## PC 16:0_14:0

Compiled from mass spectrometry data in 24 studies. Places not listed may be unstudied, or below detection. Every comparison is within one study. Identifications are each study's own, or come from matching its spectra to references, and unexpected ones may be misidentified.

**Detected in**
* blood plasma (Homo sapiens): 6 studies
* left ventricle (Homo sapiens): 2 studies
* blood serum (Mus musculus): 2 studies
* skeletal muscle (Danio rerio): 1 study
* blood serum (Homo sapiens): 1 study
* bone (Homo sapiens): 1 study
* A375 cells (Homo sapiens): 1 study
* umbilical cord blood plasma (Homo sapiens): 1 study
* U2OS cells (Homo sapiens): 1 study
* MIA PaCa-2 cells (Homo sapiens): 1 study
* liver (Macaca fascicularis): 1 study
* blood serum (Macaca fascicularis): 1 study
* hepatic portal vein serum (Macaca fascicularis): 1 study
* bone marrow-derived macrophages (Mus musculus): 1 study
* liver (Mus musculus): 1 study
* lung (Mus musculus): 1 study
* lung (Mus musculus with Mycobacterium tuberculosis): 1 study
* feces (Mus musculus): 1 study
* CD8+ T cells (Mus musculus): 1 study
* white adipose tissue (Myotis lucifugus): 1 study
* blood plasma (Rattus norvegicus): 1 study

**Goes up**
* after meal vs before meal, high-fat diet [blood plasma of rats fed a high-fat diet]: 1.5-fold (n=10)
* low-fiber purified diet vs chow, both with anti-PD-1 [serum of female C57BL/6J mice bearing subcutaneous tumors]: 1.6-fold (n=8)
* acetylated LDL preload vs untreated [bone marrow-derived macrophages from male C57BL/6J mice]: 2-fold (n=4)
* TLR2 ligand (48 h) vs untreated [bone marrow-derived macrophages from male C57BL/6J mice]: 2.8-fold (n=4)
* TLR4 ligand (48 h) vs untreated [bone marrow-derived macrophages from male C57BL/6J mice]: 1.5-fold (n=4)
* TLR7 ligand (48 h) vs untreated [bone marrow-derived macrophages from male C57BL/6J mice]: 4-fold (n=4); this study has 3 more such comparisons
* TLR2 ligand (24 h) vs untreated [bone marrow-derived macrophages differentiated in culture from C57BL/6J mice]: 1.7-fold (n=4)
* TLR7 ligand (24 h) vs untreated [bone marrow-derived macrophages differentiated in culture from C57BL/6J mice]: 2-fold (n=4)
* TLR9 ligand (24 h) vs untreated [bone marrow-derived macrophages differentiated in culture from C57BL/6J mice]: 1.9-fold (n=4)
* TLR2 ligand (48 h) vs untreated [bone marrow-derived macrophages differentiated in culture from C57BL/6J mice]: 2.6-fold (n=4); this study has 3 more such comparisons
* TLR2 ligand (48 h) vs untreated, wild type [bone marrow-derived macrophages from C57BL/6J mice]: 2.3-fold (n=4)
* TLR4 ligand (48 h) vs untreated, wild type [bone marrow-derived macrophages from C57BL/6J mice]: 1.8-fold (n=4)
* TLR2 ligand (48 h) vs untreated, TRIF knockout [bone marrow-derived macrophages from C57BL/6J mice]: 1.9-fold (n=4)
* TLR4 ligand (48 h) vs untreated, TRIF knockout [bone marrow-derived macrophages from C57BL/6J mice]: 1.5-fold (n=3)
* TLR2 ligand (48 h) vs untreated [bone marrow-derived macrophages from C57BL/6J mice]: 2.4-fold (n=4)
* TLR4 ligand (48 h) vs untreated [bone marrow-derived macrophages from C57BL/6J mice]: 2.5-fold (n=4)
* TLR7 ligand (48 h) vs untreated [bone marrow-derived macrophages from C57BL/6J mice]: 2.7-fold (n=4)
* TLR9 ligand (48 h) vs untreated [bone marrow-derived macrophages from C57BL/6J mice]: 2.6-fold (n=4)
* TLR4 ligand (48 h) vs untreated, in MyD88 knockout [bone marrow-derived macrophages from C57BL/6J mice]: 1.7-fold (n=4)
* TLR4 ligand vs untreated [bone marrow-derived macrophages from C57BL/6J mice, wild-type]: 1.6-fold (n=4)
* TLR4 ligand plus interferon-gamma vs untreated [bone marrow-derived macrophages from C57BL/6J mice, wild-type]: 2.2-fold (n=4)
* interferon-gamma vs untreated, in IFNAR knockout cells [bone marrow-derived macrophages from C57BL/6J mice, IFNAR knockout]: 1.6-fold (n=4)
* TLR4 ligand vs untreated, in IFNAR knockout cells [bone marrow-derived macrophages from C57BL/6J mice, IFNAR knockout]: 1.9-fold (n=4)
* TLR4 ligand plus interferon-gamma vs untreated, in IFNAR knockout cells [bone marrow-derived macrophages from C57BL/6J mice, IFNAR knockout]: 1.9-fold (n=4)
* high-cellulose purified diet vs low-fiber purified diet, both with anti-PD-1 [feces of female C57BL/6J mice bearing subcutaneous tumors]: 4.5-fold (n=6)
* high-cellulose purified diet with 1.9% inulin vs low-fiber purified diet, both with anti-PD-1 [feces of female C57BL/6J mice bearing subcutaneous tumors]: 1.9-fold (n=6)
* 12 weeks after Mycobacterium tuberculosis infection vs uninfected [lung of adult female BALB/c mice]: 2-fold (n=5)

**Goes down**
* vemurafenib-resistant vs parental [human A375 melanoma cells]: 1.7-fold (n=4)
* high-fat diet vs low-fat control diet, before meal [blood plasma of rats fed a high-fat diet vs blood plasma of rats fed a low-fat control diet]: 1.9-fold (n=10)
* diabetic kidney disease vs healthy control [blood plasma of adult human donors]: 2-fold (n=15)
* skeletonised bone after 219-872 days outdoors vs fresh bone before placement [anterior midshaft tibial cortical bone of human female body donors]: 22-fold (n=4)
* TLR4 ligand (48 h) vs no ligand, both preloaded with acetylated LDL [bone marrow-derived macrophages from male C57BL/6J mice]: 1.6-fold (n=4)
* G6pd knockout vs G6pd control [activated splenic naive CD8+ T cells from male C57BL/6J mice, cultured with anti-CD3, anti-CD28 and IL-2 for 24 h]: 3.8-fold (n=3)
* Pgd knockout vs Pgd flox/flox control [activated splenic CD8+ T cells from mice, cultured 24 h with anti-CD3, anti-CD28 and IL-2]: 2.7-fold (n=3)
* grain-based chow vs low-fiber purified diet, both with anti-PD-1 [feces of female C57BL/6J mice bearing subcutaneous tumors]: 15-fold (n=6)
* spontaneous type 2 diabetes vs healthy control, both on chow diet [liver of aged male cynomolgus macaques]: 2.7-fold (n=3)
* dimerizer (24 h) vs untreated [human U2OS osteosarcoma cells expressing Dmr-PERK]: 2-fold (n=3)